UHRF2 – Ubiquitin like with PHD and ring finger domains 2, Chlorocebus sabaeus

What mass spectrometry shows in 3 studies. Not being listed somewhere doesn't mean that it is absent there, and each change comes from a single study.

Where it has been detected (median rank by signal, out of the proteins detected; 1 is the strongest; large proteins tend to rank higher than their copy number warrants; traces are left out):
COS-7 cells [no. 2100 of 7900 (1 study)]
Vero E6 cells (Chlorocebus sabaeus with Severe acute respiratory syndrome coronavirus 2) [no. 3200 of 5300 (2 studies, 2800 to 3600)]
Vero E6 cells [no. 3500 of 6100 (1 study)]